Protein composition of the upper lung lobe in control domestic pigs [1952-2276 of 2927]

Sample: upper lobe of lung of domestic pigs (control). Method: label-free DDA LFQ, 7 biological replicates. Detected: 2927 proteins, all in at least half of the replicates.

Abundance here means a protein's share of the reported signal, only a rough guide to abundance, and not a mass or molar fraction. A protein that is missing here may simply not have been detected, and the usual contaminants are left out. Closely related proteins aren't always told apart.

GALK2 (N-acetylgalactosamine kinase isoform X1) [XP_001925589.5]: 21 ppm; BRK1 (protein BRICK1) [XP_003132409.3]: 21 ppm; WDFY1 (WD repeat and FYVE domain-containing protein 1) [NP_001230576.1]: 21 ppm; AGO1 (protein argonaute-1 isoform X1) [XP_005665266.1]: 21 ppm; LGALS13 (galactoside-binding soluble lectin 13) [NP_001136313.1]: 21 ppm; ATP6V1H (V-type proton ATPase subunit H) [Q9TVC1]: 21 ppm; JCAD (junctional protein associated with coronary artery disease isoform X2) [XP_005668147.1]: 21 ppm; MGST3 (microsomal glutathione S-transferase 3 isoform X1) [XP_013852265.1]: 21 ppm; PLXDC2 (plexin domain-containing protein 2) [XP_020920622.1]: 21 ppm; STXBP3 (syntaxin-binding protein 3) [XP_020945765.1]: 21 ppm; DNAJB11 (dnaJ homolog subfamily B member 11 isoform X1) [XP_005652418.1]: 21 ppm; VCAN (versican core protein isoform X2) [XP_005661592.2]: 20 ppm; OPA1 (dynamin-like 120 kDa protein, mitochondrial isoform X4) [XP_020925725.1]: 20 ppm; ARHGEF7 (rho guanine nucleotide exchange factor 7 isoform X10) [XP_020921593.1]: 20 ppm; DSP (desmoplakin isoform X1) [XP_003128216.2]: 20 ppm; DNAJC3 (dnaJ homolog subfamily C member 3 precursor) [NP_001177113.1]: 20 ppm; PPP2R5A (serine/threonine-protein phosphatase 2A 56 kDa regulatory subunit alpha isoform) [NP_001093662.1]: 20 ppm; PCOLCE (procollagen C-endopeptidase enhancer 1) [XP_003354522.1]: 20 ppm; DHRS11 (dehydrogenase/reductase SDR family member 11) [NP_001231461.1]: 20 ppm; MTREX (superkiller viralicidic activity 2-like 2) [XP_003134012.3]: 20 ppm; ABR (active breakpoint cluster region-related protein isoform X5) [XP_020921784.1]: 20 ppm; MAP1S (microtubule-associated protein 1S isoform X1) [XP_020934724.1]: 20 ppm; ACTR1B (beta-centractin) [XP_020942919.1]: 20 ppm; AGO2 (protein argonaute-2) [NP_001181904.1]: 20 ppm; PPP5C (serine/threonine-protein phosphatase 5) [XP_003127282.4]: 20 ppm; CNRIP1 (CB1 cannabinoid receptor-interacting protein 1) [XP_003481247.1]: 20 ppm.
NDUFA8 (NADH dehydrogenase 1 alpha subcomplex subunit 8) [NP_001177126.1]: 20 ppm; CASP1 (Caspase-1) [Q9N2I1]: 20 ppm; LIMS2 (LIM and senescent cell antigen-like-containing domain protein 2 isoform X3) [XP_020931815.1]: 20 ppm; RIPK3 (receptor-interacting serine/threonine-protein kinase 3) [XP_001927459.3]: 20 ppm; CADM1 (cell adhesion molecule 1) [XP_020918532.1]: 20 ppm; ENOSF1 (mitochondrial enolase superfamily member 1 isoform X2) [XP_020949081.1]: 20 ppm; MTX2 (Metaxin-2) [Q2L969]: 20 ppm; CSDE1 (cold shock domain-containing protein E1 isoform X4) [XP_020945664.1]: 20 ppm; CCDC22 (coiled-coil domain-containing protein 22) [XP_003135131.2]: 20 ppm; FETUB (fetuin-B) [XP_003132625.1]: 20 ppm; PON2 (serum paraoxonase/arylesterase 2 precursor) [NP_001116695.1]: 20 ppm; ABRACL (costars family protein ABRACL) [XP_003353244.2]: 20 ppm; LOC100153598 (store-operated calcium entry regulator STIMATE isoform X2) [XP_020924610.1]: 20 ppm; FKBP9 (peptidyl-prolyl cis-trans isomerase FKBP9 precursor) [NP_001239161.1]: 20 ppm; TIMM13 (mitochondrial import inner membrane translocase subunit Tim13) [XP_003354038.1]: 20 ppm; ILVBL (acetolactate synthase-like protein isoform X2) [XP_005652964.1]: 20 ppm; NDUFS2 (NADH dehydrogenase iron-sulfur protein 2, mitochondrial isoform X2) [XP_005663224.1]: 20 ppm; TTC38 (tetratricopeptide repeat protein 38 isoform X3) [XP_003125999.3]: 20 ppm; THYN1 (thymocyte nuclear protein 1 isoform X2) [XP_020918834.1]: 19 ppm; PTER (phosphotriesterase-related protein isoform X1) [XP_020919699.1]: 19 ppm; EML3 (echinoderm microtubule-associated protein-like 3 isoform X2) [XP_003122669.2]: 19 ppm; OAS1 (2-5-oligoadenylate synthase 1) [XP_020929339.1]: 19 ppm; LOC110259265 (182 kDa tankyrase-1-binding protein-like) [XP_020938706.1]: 19 ppm; FKBP10 (peptidyl-prolyl cis-trans isomerase FKBP10 precursor) [NP_001230736.1]: 19 ppm; FMO3 (dimethylaniline monooxygenase 3) [XP_003130142.2]: 19 ppm; FCGRT (IgG receptor FcRn large subunit p51 isoform X2) [XP_020949213.1]: 19 ppm.
ARL6IP5 (PRA1 family protein 3) [Q56P28]: 19 ppm; RAB21 (ras-related protein Rab-21) [XP_003481707.1]: 19 ppm; LAMTOR2 (ragulator complex protein LAMTOR2) [NP_001230556.1]: 19 ppm; LAMTOR5 (Ragulator complex protein LAMTOR5) [Q66X52]: 19 ppm; GPX4 (Phospholipid hydroperoxide glutathione peroxidase) [P36968]: 19 ppm; SAR1B (Small COPII coat GTPase SAR1B) [Q5PYH3]: 19 ppm; RPL6 (Large ribosomal subunit protein eL6) [Q2YGT9]: 19 ppm; ITGAV (integrin alpha-V isoform X3) [XP_020930347.1]: 19 ppm; FBXO6 (F-box only protein 6 isoform X2) [XP_020949018.1]: 19 ppm; HSDL2 (hydroxysteroid dehydrogenase-like protein 2) [NP_001183950.1]: 19 ppm; MMP2 (72 kDa type IV collagenase precursor) [NP_999357.2]: 19 ppm; GMFB (glia maturation factor beta isoform X1) [XP_020934411.1]: 19 ppm; MCT7 (Tryptase) [Q9N2D1]: 19 ppm; RPL32 (Large ribosomal subunit protein eL32) [Q6QAT0]: 19 ppm; CSTF2 (cleavage stimulation factor subunit 2 isoform X1) [XP_003360436.1]: 19 ppm; SPP2 (Secreted phosphoprotein 24) [Q711S8]: 19 ppm; OSBP (oxysterol-binding protein 1) [XP_020938654.1]: 19 ppm; PHLDB1 (pleckstrin homology-like domain family B member 1 isoform X9) [XP_020918593.1]: 19 ppm; PRPF31 (U4/U6 small nuclear ribonucleoprotein Prp31) [XP_020950543.1]: 19 ppm; PRRC1 (protein PRRC1) [XP_020940365.1]: 19 ppm; CPSF6 (cleavage and polyadenylation specificity factor subunit 6 isoform X4) [XP_020946564.1]: 19 ppm; PPM1A (protein phosphatase 1A isoform X1) [XP_020918007.1]: 19 ppm; KPNA6 (importin subunit alpha-7 isoform X2) [XP_013854562.2]: 19 ppm; UBXN1 (UBX domain-containing protein 1) [XP_005660847.1]: 19 ppm; NFIC (nuclear factor 1 C-type isoform X8) [XP_020939791.1]: 19 ppm; NAGA (alpha-N-acetylgalactosaminidase precursor) [NP_001116694.1]: 19 ppm.
SH3BP1 (SH3 domain-binding protein 1) [XP_020947163.1]: 19 ppm; USP39 (U4/U6.U5 tri-snRNP-associated protein 2) [XP_013843329.1]: 19 ppm; RBPMS (RNA-binding protein with multiple splicing isoform X10) [XP_020930531.1]: 19 ppm; GSTK1 (glutathione S-transferase kappa 1) [NP_001302503.1]: 19 ppm; PPP2R5E (serine/threonine-protein phosphatase 2A 56 kDa regulatory subunit epsilon isoform) [NP_001230991.1]: 19 ppm; S100A14 (protein S100-A14) [NP_001177097.1]: 19 ppm; TNXB (tenascin-X precursor) [NP_001116676.1]: 19 ppm; PDS5B (sister chromatid cohesion protein PDS5 homolog B isoform X7) [XP_020921223.1]: 19 ppm; ITGA6 (integrin alpha-6) [XP_020931738.1]: 19 ppm; GAA (lysosomal alpha-glucosidase) [XP_020922164.1]: 19 ppm; NMT1 (glycylpeptide N-tetradecanoyltransferase 1) [XP_020922505.1]: 18 ppm; H6PD (GDH/6PGL endoplasmic bifunctional protein isoform X3) [XP_020950947.1]: 18 ppm; NEDD8 [XP_003128592.1]: 18 ppm; RPA3 (replication protein A 14 kDa subunit) [XP_020958082.1]: 18 ppm; SMARCA5 (SWI/SNF-related matrix-associated actin-dependent regulator of chromatin subfamily A member 5) [XP_003129222.2]: 18 ppm; SMARCA2 (probable global transcription activator SNF2L2 isoform X2) [XP_020920023.1]: 18 ppm; NUDT9 (ADP-ribose pyrophosphatase, mitochondrial isoform X2) [XP_005667074.1]: 18 ppm; TBL1XR1 (F-box-like/WD repeat-containing protein TBL1XR1 isoform X1) [XP_003132590.3]: 18 ppm; SLC44A2 (Choline transporter-like protein 2) [F1S584]: 18 ppm; ANK3 (ankyrin-3) [XP_005671069.2]: 18 ppm; PTPN23 (tyrosine-protein phosphatase non-receptor type 23 isoform X4) [XP_020924389.1]: 18 ppm; TXNDC12 (thioredoxin domain-containing protein 12) [XP_020952320.1]: 18 ppm; ITGA8 (integrin alpha-8) [XP_020920493.1]: 18 ppm; NAA15 (N-alpha-acetyltransferase 15, NatA auxiliary subunit isoform X2) [XP_005656593.2]: 18 ppm; SF3A2 (splicing factor 3A subunit 2) [XP_020939853.1]: 18 ppm; ITSN1 (intersectin-1) [XP_020926605.1]: 18 ppm.
PRPSAP1 (phosphoribosyl pyrophosphate synthase-associated protein 1 isoform X1) [XP_003131222.1]: 18 ppm; GIT2 (ARF GTPase-activating protein GIT2 isoform X2) [XP_005670775.1]: 18 ppm; DNAJB4 (dnaJ homolog subfamily B member 4 isoform X1) [XP_013854793.2]: 18 ppm; AAMDC (mth938 domain-containing protein) [XP_005667226.2]: 18 ppm; BIN2 (bridging integrator 2) [XP_020937388.1]: 18 ppm; ENG (Endoglin) [P37176]: 18 ppm; SYNE2 (nesprin-2 isoform X5) [XP_020929836.1]: 18 ppm; CUL2 (cullin-2) [XP_020920642.1]: 18 ppm; PKN1 (serine/threonine-protein kinase N1 isoform X1) [XP_005661289.2]: 18 ppm; LZIC (protein LZIC) [XP_020950968.1]: 18 ppm; LGALS9 (galectin-9 isoform 4) [NP_001335899.1]: 18 ppm; HMBS (porphobilinogen deaminase isoform X2) [XP_020957807.1]: 18 ppm; SEC11A (signal peptidase complex catalytic subunit SEC11A) [XP_020954563.1]: 18 ppm; NUDCD3 (nudC domain-containing protein 3 isoform X2) [XP_003134928.3]: 18 ppm; EXOC1 (exocyst complex component 1 isoform X10) [XP_005666764.1]: 18 ppm; STAM (signal transducing adapter molecule 1) [XP_020920472.1]: 18 ppm; TRAPPC3 (trafficking protein particle complex subunit 3) [XP_005665276.1]: 18 ppm; GAPVD1 (GTPase-activating protein and VPS9 domain-containing protein 1 isoform X14) [XP_020924482.1]: 18 ppm; UBA3 (NEDD8-activating enzyme E1 catalytic subunit isoform X1) [XP_001924412.2]: 18 ppm; CKAP5 (cytoskeleton-associated protein 5 isoform X4) [XP_020940895.1]: 18 ppm; PR39 (Antibacterial protein PR-39) [P80054]: 18 ppm; DST (dystonin isoform X1) [XP_020954224.1]: 18 ppm; NUMB (protein numb homolog isoform X8) [XP_020955149.1]: 18 ppm; CKM (Creatine kinase M-type) [Q5XLD3]: 18 ppm; NAPG (gamma-soluble NSF attachment protein) [XP_020951710.1]: 18 ppm; RAP1GDS1 (rap1 GTPase-GDP dissociation stimulator 1 isoform X4) [XP_020957402.1]: 18 ppm.
SAMM50 (sorting and assembly machinery component 50 homolog isoform X1) [XP_020947062.1]: 18 ppm; VPS35L (UPF0505 protein C16orf62 homolog isoform X2) [XP_020942186.1]: 18 ppm; CNOT1 (CCR4-NOT transcription complex subunit 1 isoform X6) [XP_020949617.1]: 18 ppm; RANBP3 (ran-binding protein 3 isoform X12) [XP_020939675.1]: 18 ppm; RGN (Regucalcin) [Q06AA3]: 18 ppm; DYNLT1 (dynein light chain Tctex-type 1) [NP_001138857.1]: 18 ppm; RNF114 (E3 ubiquitin-protein ligase RNF114) [Q6J1I8]: 18 ppm; RPL18 (60S ribosomal protein L18) [XP_020950359.1]: 17 ppm; XRCC5 (X-ray repair cross-complementing protein 5 isoform X3) [XP_013839924.2]: 17 ppm; C2 (complement C2 precursor) [NP_001095285.1]: 17 ppm; SCAMP2 (secretory carrier-associated membrane protein 2) [NP_001230421.1]: 17 ppm; CISD2 (CDGSH iron-sulfur domain-containing protein 2) [XP_013844843.1]: 17 ppm; RBBP7 (histone-binding protein RBBP7 isoform X3) [XP_003135004.1]: 17 ppm; EXOC4 (exocyst complex component 4 isoform X1) [XP_020934480.1]: 17 ppm; GUK1 (guanylate kinase isoform X3) [XP_020939002.1]: 17 ppm; SEPTIN6 (septin-6 isoform X6) [XP_020935910.1]: 17 ppm; SF3B4 (splicing factor 3B subunit 4) [XP_001926524.1]: 17 ppm; PUS7 (pseudouridylate synthase 7 homolog isoform X2) [XP_020958253.1]: 17 ppm; SLC25A1 (tricarboxylate transport protein, mitochondrial) [NP_001177118.1]: 17 ppm; FUBP3 (far upstream element-binding protein 3 isoform X6) [XP_005660579.1]: 17 ppm; ABCF1 (ATP-binding cassette sub-family F member 1) [Q767L0]: 17 ppm; UFC1 (ubiquitin-fold modifier-conjugating enzyme 1) [XP_020945194.1]: 17 ppm; LEMD2 (LEM domain-containing protein 2) [XP_005665949.1]: 17 ppm; PPBP (Platelet basic protein) [P43030]: 17 ppm; COLEC12 (collectin-12 isoform X2) [XP_020951815.1]: 17 ppm; ALDH1A3 (aldehyde dehydrogenase family 1 member A3) [XP_020954233.1]: 17 ppm.
SRPRB (signal recognition particle receptor subunit beta) [XP_020925129.1]: 17 ppm; PPA2 (inorganic pyrophosphatase 2, mitochondrial isoform X3) [XP_020957374.1]: 17 ppm; NUP205 (nuclear pore complex protein Nup205 isoform X3) [XP_020934889.1]: 17 ppm; GPHN (gephyrin isoform X20) [XP_020953682.1]: 17 ppm; TBL2 (transducin beta-like protein 2) [XP_020941979.1]: 17 ppm; SUMO1 (Small ubiquitin-related modifier 1) [A7WLH8]: 17 ppm; VAV1 (proto-oncogene vav) [NP_001254762.1]: 17 ppm; COL5A1 (collagen alpha-1(V) chain precursor) [NP_001014971.1]: 17 ppm; LOC110258310 (hibernation-associated plasma protein HP-27-like) [XP_020937133.1]: 17 ppm; FES (tyrosine-protein kinase Fes/Fps isoform X2) [XP_001929390.1]: 17 ppm; GLYR1 (putative oxidoreductase GLYR1 isoform X1) [XP_003354668.3]: 17 ppm; APOOL (MICOS complex subunit MIC27 isoform X2) [XP_005657902.1]: 17 ppm; RAMP2 (receptor activity-modifying protein 2 precursor) [NP_999247.1]: 17 ppm; PRPS1 (ribose-phosphate pyrophosphokinase 1) [XP_003135349.1]: 17 ppm; ATP1B3 (sodium/potassium-transporting ATPase subunit beta-3 isoform X1) [XP_013837554.1]: 17 ppm; SARM1 (sterile alpha and TIR motif-containing protein 1) [XP_003360105.2]: 17 ppm; SPTLC1 (serine palmitoyltransferase 1 isoform X1) [XP_003483426.1]: 17 ppm; NCALD (neurocalcin-delta isoform X1) [XP_020944243.1]: 17 ppm; PTGR2 (prostaglandin reductase 2 isoform X1) [XP_003128705.1]: 17 ppm; SPARCL1 (SPARC-like protein 1 precursor) [NP_001090891.1]: 17 ppm; CUL5 (cullin-5 isoform X1) [XP_005667355.1]: 17 ppm; IGF2R (cation-independent mannose-6-phosphate receptor precursor) [NP_001231402.1]: 17 ppm; NCKAP1L (nck-associated protein 1-like) [XP_020947405.1]: 17 ppm; PALM (Paralemmin-1) [Q2MJV8]: 17 ppm; RIGI (probable ATP-dependent RNA helicase DDX58) [NP_998969.2]: 17 ppm; RANGAP1 (ran GTPase-activating protein 1) [XP_020947120.1]: 17 ppm.
LOC100522401 (WASH complex subunit 2A) [XP_003133159.2]: 17 ppm; IAH1 (isoamyl acetate-hydrolyzing esterase 1 homolog isoform X1) [XP_003481337.1]: 17 ppm; RAB8A (ras-related protein Rab-8A) [NP_001230731.1]: 17 ppm; OCIAD1 (OCIA domain-containing protein 1 isoform X1) [XP_020956854.1]: 17 ppm; COX7A2L (cytochrome c oxidase subunit 7A-related protein, mitochondrial isoform X4) [XP_003125251.2]: 16 ppm; RBBP9 (putative hydrolase RBBP9) [XP_003483948.1]: 16 ppm; MECP2 (methyl-CpG-binding protein 2) [XP_020936461.1]: 16 ppm; DDX46 (probable ATP-dependent RNA helicase DDX46 isoform X2) [XP_020935608.1]: 16 ppm; LAMP3 (lysosome-associated membrane glycoprotein 3 isoform X3) [XP_003358746.1]: 16 ppm; AKR1C1 (aldo-keto reductase family 1 member C1 isoform X1) [XP_013835807.2]: 16 ppm; FGR (tyrosine-protein kinase Fgr isoform X3) [XP_020951315.1]: 16 ppm; PITHD1 (PITH domain-containing protein 1) [XP_003356244.1]: 16 ppm; IKBIP (inhibitor of nuclear factor kappa-B kinase-interacting protein isoform X1) [XP_013853501.1]: 16 ppm; IL16 (pro-interleukin-16) [NP_998916.1]: 16 ppm; LDB3 (LIM domain-binding protein 3) [XP_005657482.2]: 16 ppm; NDUFS5 (NADH dehydrogenase iron-sulfur protein 5) [NP_001231917.1]: 16 ppm; TNFAIP2 (tumor necrosis factor alpha-induced protein 2) [XP_020937188.1]: 16 ppm; ARHGAP18 (rho GTPase-activating protein 18 isoform X2) [XP_020944086.1]: 16 ppm; ITGA9 (integrin alpha-9 isoform X1) [XP_020927317.1]: 16 ppm; DNAJC13 (dnaJ homolog subfamily C member 13 isoform X2) [XP_003132466.2]: 16 ppm; CUTA (protein CutA isoform X2) [XP_003356657.1]: 16 ppm; SSBP1 (single-stranded DNA-binding protein, mitochondrial isoform X3) [XP_020934259.1]: 16 ppm; ECH1 (delta(3,5)-Delta(2,4)-dienoyl-CoA isomerase, mitochondrial isoform X2) [XP_020949269.1]: 16 ppm; ADAM10 (Disintegrin and metalloproteinase domain-containing protein 10) [O77633]: 16 ppm; TBXAS1 (Thromboxane-A synthase) [P47787]: 16 ppm; RASA1 (ras GTPase-activating protein 1 isoform X2) [XP_020940174.1]: 16 ppm.
PPP1R2 (protein phosphatase inhibitor 2) [XP_020925744.1]: 16 ppm; WDR91 (WD repeat-containing protein 91 isoform X1) [XP_003134700.4]: 16 ppm; COPZ2 (coatomer subunit zeta-2) [XP_020922751.1]: 16 ppm; PAWR (PRKC apoptosis WT1 regulator protein) [XP_020948471.1]: 16 ppm; EPB41L1 (band 4.1-like protein 1 isoform X3) [XP_005672958.1]: 16 ppm; PIN1 (peptidyl-prolyl cis-trans isomerase NIMA-interacting 1) [NP_001231300.1]: 16 ppm; COPS7A (COP9 signalosome complex subunit 7a) [XP_005652655.1]: 16 ppm; GCLC (glutamate--cysteine ligase catalytic subunit isoform X1) [XP_003482212.1]: 16 ppm; MRPS36 (28S ribosomal protein S36, mitochondrial) [XP_003134070.2]: 16 ppm; MFGE8 (lactadherin isoform X2) [XP_020953965.1]: 16 ppm; LZTFL1 (leucine zipper transcription factor-like protein 1 isoform X2) [XP_001926855.2]: 16 ppm; EDC4 (enhancer of mRNA-decapping protein 4) [XP_003126974.2]: 16 ppm; SPCS1 (Signal peptidase complex subunit 1) [B0FWK4]: 16 ppm; TMEM119 (transmembrane protein 119) [XP_003359182.2]: 16 ppm; G3BP2 (ras GTPase-activating protein-binding protein 2 isoform X2) [XP_020957112.1]: 16 ppm; CARM1 (histone-arginine methyltransferase CARM1 isoform X3) [XP_020939482.1]: 16 ppm; SNX27 (sorting nexin-27 isoform X1) [XP_003125809.1]: 16 ppm; NAE1 (NEDD8-activating enzyme E1 regulatory subunit) [XP_020949669.1]: 16 ppm; HDGFL2 (hepatoma-derived growth factor-related protein 2 isoform X2) [XP_005661383.1]: 16 ppm; MAP3K20 (mitogen-activated protein kinase kinase kinase MLT isoform X2) [XP_020930861.1]: 15 ppm; NDUFA5 (NADH dehydrogenase 1 alpha subcomplex subunit 5 isoform X1) [XP_003134775.1]: 15 ppm; PGAM5 (serine/threonine-protein phosphatase PGAM5, mitochondrial isoform X2) [XP_020929600.1]: 15 ppm; CHERP (calcium homeostasis endoplasmic reticulum protein isoform X2) [XP_020939241.1]: 15 ppm; PRPF6 (pre-mRNA-processing factor 6 isoform X2) [XP_020933273.1]: 15 ppm; IFIT5 (interferon-induced protein with tetratricopeptide repeats 5) [NP_001302501.1]: 15 ppm; HSD17B2 (estradiol 17-beta-dehydrogenase 2) [NP_001161121.1]: 15 ppm.
CHID1 (chitinase domain-containing protein 1 precursor) [NP_001230739.1]: 15 ppm; C1R (complement C1r subcomponent) [XP_020948067.1]: 15 ppm; NEK9 (serine/threonine-protein kinase Nek9) [XP_003356800.1]: 15 ppm; WDR5 (WD repeat-containing protein 5) [XP_003353752.1]: 15 ppm; VPS28 (vacuolar protein sorting-associated protein 28 homolog) [XP_001927493.1]: 15 ppm; CDC42BPB (serine/threonine-protein kinase MRCK beta isoform X3) [XP_020937281.1]: 15 ppm; PPME1 (protein phosphatase methylesterase 1) [XP_003357238.3]: 15 ppm; NEK7 (serine/threonine-protein kinase Nek7 isoform X1) [XP_020920146.1]: 15 ppm; RENBP (N-acylglucosamine 2-epimerase) [P17560]: 15 ppm; CFD (Complement factor D) [P51779]: 15 ppm; NDUFA13 (NADH dehydrogenase 1 alpha subcomplex subunit 13) [NP_001231575.1]: 15 ppm; MCM3 (DNA replication licensing factor MCM3) [XP_001924848.1]: 15 ppm; LGALSL (galectin-related protein isoform X2) [XP_003481250.1]: 15 ppm; DKC1 (H/ACA ribonucleoprotein complex subunit 4) [NP_001136140.1]: 15 ppm; CARS1 (cysteine--tRNA ligase, cytoplasmic isoform X1) [XP_020938290.1]: 15 ppm; TCN1 (transcobalamin-1 isoform X2) [XP_020938637.1]: 15 ppm; IDE (insulin-degrading enzyme isoform X4) [XP_020929662.1]: 15 ppm; PPP1R9B (neurabin-2) [XP_003131641.3]: 15 ppm; TMED2 (transmembrane emp24 domain-containing protein 2) [XP_003359136.2]: 15 ppm; CRLF3 (cytokine receptor-like factor 3) [NP_001231258.1]: 15 ppm; GART (trifunctional purine biosynthetic protein adenosine-3) [XP_020926604.1]: 15 ppm; ACSL4 (long-chain-fatty-acid--CoA ligase 4 isoform X2) [XP_020935200.1]: 15 ppm; PPT1 (palmitoyl-protein thioesterase 1) [XP_003127871.2]: 15 ppm; ELN (elastin precursor) [NP_001302653.1]: 15 ppm; C12H17orf49 (chromatin complexes subunit BAP18 isoform X2) [XP_005669251.1]: 15 ppm; PEX19 (peroxisomal biogenesis factor 19 isoform X2) [XP_020945233.1]: 15 ppm.
LOC110255185 (proteoglycan 3-like) [XP_003480748.2]: 15 ppm; AGPS (alkyldihydroxyacetonephosphate synthase, peroxisomal isoform X3) [XP_020930788.1]: 15 ppm; DIAPH2 (protein diaphanous homolog 2 isoform X3) [XP_020936140.1]: 15 ppm; NAMPT (Nicotinamide phosphoribosyltransferase) [Q52I78]: 15 ppm; PPIL3 (peptidyl-prolyl cis-trans isomerase-like 3 isoform X1) [XP_013839835.1]: 15 ppm; SCAMP1 (Secretory carrier-associated membrane protein 1) [O77735]: 15 ppm; PRPF4B (serine/threonine-protein kinase PRP4 homolog isoform X2) [XP_020955785.1]: 14 ppm; RPS6KA1 (ribosomal protein S6 kinase alpha-1 isoform X2) [XP_020949007.1]: 14 ppm; AFMID (kynurenine formamidase isoform X1) [XP_020922188.1]: 14 ppm; GSK3B (glycogen synthase kinase-3 beta isoform X4) [XP_020923846.1]: 14 ppm; FUCA2 (plasma alpha-L-fucosidase isoform X1) [XP_020927993.1]: 14 ppm; PCCA (Propionyl-CoA carboxylase alpha chain, mitochondrial) [P0DTA4]: 14 ppm; TFAM (Transcription factor A, mitochondrial) [Q5D144]: 14 ppm; VAC14 (protein VAC14 homolog) [XP_020949467.1]: 14 ppm; FILIP1L (filamin A-interacting protein 1-like isoform X3) [XP_005670309.1]: 14 ppm; RPL36 (60S ribosomal protein L36) [NP_001231616.1]: 14 ppm; DCUN1D1 (DCN1-like protein 1 isoform X1) [XP_003358743.1]: 14 ppm; OPTN (Optineurin) [Q7YS99]: 14 ppm; CTBP2 (C-terminal-binding protein 2 isoform X1) [XP_020929291.1]: 14 ppm; ALDH5A1 (succinate-semialdehyde dehydrogenase, mitochondrial) [NP_001231396.1]: 14 ppm; COPS8 (COP9 signalosome complex subunit 8) [XP_003133809.1]: 14 ppm; ALDH3B1 (aldehyde dehydrogenase family 3 member B1 isoform X1) [XP_020935785.1]: 14 ppm; MPI (mannose-6-phosphate isomerase) [NP_001240850.1]: 14 ppm; UAP1L1 (UDP-N-acetylhexosamine pyrophosphorylase-like protein 1) [XP_020936714.1]: 14 ppm; ALOX5 (arachidonate 5-lipoxygenase) [XP_020928395.1]: 14 ppm; BAX (apoptosis regulator BAX isoform X1) [XP_003127338.2]: 14 ppm.
NUP210 (nuclear pore membrane glycoprotein 210) [XP_020925047.1]: 14 ppm; ARFGAP3 (ADP-ribosylation factor GTPase-activating protein 3 isoform X1) [XP_003481574.1]: 14 ppm; MIA3 (melanoma inhibitory activity protein 3 isoform X5) [XP_020919796.1]: 14 ppm; C4BPB (C4b-binding protein beta chain) [XP_013835097.1]: 14 ppm; SEC16A (protein transport protein Sec16A isoform X8) [XP_020936796.1]: 14 ppm; CAPN8 (calpain-8 isoform X2) [XP_020920136.1]: 14 ppm; RPL21 (Large ribosomal subunit protein eL21) [P49666]: 14 ppm; PPCS (phosphopantothenate--cysteine ligase isoform X1) [XP_003128149.1]: 14 ppm; NUP133 (nuclear pore complex protein Nup133 isoform X1) [XP_001928199.1]: 14 ppm; MICAL1 (F-actin-methionine sulfoxide oxidase MICAL1 isoform X4) [XP_013848205.2]: 14 ppm; MFAP2 (microfibrillar-associated protein 2 isoform X2) [XP_005665104.1]: 14 ppm; PNPO (pyridoxine-5-phosphate oxidase isoform X1) [XP_020922744.1]: 14 ppm; PLBD2 (putative phospholipase B-like 2 isoform X1) [XP_020928112.1]: 14 ppm; ENOPH1 (enolase-phosphatase E1) [NP_001230759.1]: 14 ppm; PPIH (peptidyl-prolyl cis-trans isomerase H isoform X4) [XP_003128148.2]: 14 ppm; ANO10 (anoctamin-10 isoform X1) [XP_020927378.1]: 14 ppm; BABAM2 (BRCA1-A complex subunit BRE isoform X2) [XP_020944008.1]: 14 ppm; NDUFS7 (NADH dehydrogenase iron-sulfur protein 7, mitochondrial isoform X4) [XP_005661458.2]: 14 ppm; PTPN12 (tyrosine-protein phosphatase non-receptor type 12 isoform X2) [XP_020958213.1]: 14 ppm; PYCR2 (pyrroline-5-carboxylate reductase 2 isoform X1) [XP_003130590.1]: 14 ppm; CRISP3 (cysteine-rich secretory protein 3) [XP_003128480.1]: 14 ppm; LOC100623441 (sulfotransferase 1C4) [XP_005662396.1]: 14 ppm; SCAMP3 (secretory carrier-associated membrane protein 3) [NP_001172098.1]: 14 ppm; WASHC5 (WASH complex subunit 5 isoform X1) [XP_020944590.1]: 14 ppm; ACOX1 (peroxisomal acyl-coenzyme A oxidase 1) [NP_001094498.1]: 14 ppm; MYCBP (C-Myc-binding protein) [NP_001231846.1]: 14 ppm.
ANKRD44 (serine/threonine-protein phosphatase 6 regulatory ankyrin repeat subunit B isoform X8) [XP_020931897.1]: 14 ppm; XPOT (exportin-T isoform X2) [XP_020947602.1]: 14 ppm; PRKAA1 (5-AMP-activated protein kinase catalytic subunit alpha-1) [NP_001161105.1]: 14 ppm; XRCC6 (X-ray repair cross-complementing protein 6 isoform X2) [XP_020946601.1]: 14 ppm; AMDHD2 (N-acetylglucosamine-6-phosphate deacetylase isoform X3) [XP_013843303.1]: 13 ppm; FAM114A1 (protein NOXP20) [XP_003128969.2]: 13 ppm; HDAC2 (histone deacetylase 2) [XP_001925353.2]: 13 ppm; PNN (pinin) [NP_001231160.1]: 13 ppm; YES1 (tyrosine-protein kinase Yes) [XP_020951813.1]: 13 ppm; COMMD3 (COMM domain-containing protein 3) [XP_005668216.1]: 13 ppm; DHFR (dihydrofolate reductase isoform X1) [XP_020935282.1]: 13 ppm; TIMM8A (mitochondrial import inner membrane translocase subunit Tim8 A) [XP_003135287.1]: 13 ppm; ASL (argininosuccinate lyase) [XP_020942019.1]: 13 ppm.